Title: PMPCB – Mitochondrial-processing peptidase subunit beta, Felis catus

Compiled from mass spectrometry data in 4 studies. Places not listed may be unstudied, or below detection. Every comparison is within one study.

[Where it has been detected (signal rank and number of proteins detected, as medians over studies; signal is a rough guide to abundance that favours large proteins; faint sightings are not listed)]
- oocytes: #480 of 3200 (1 study)
- renal cortex: #700 of 2600 (1 study)
- renal medulla: #760 of 2400 (1 study)
- brain: #920 of 1300 (1 study)
- skeletal muscle: #1200 of 2100 (1 study)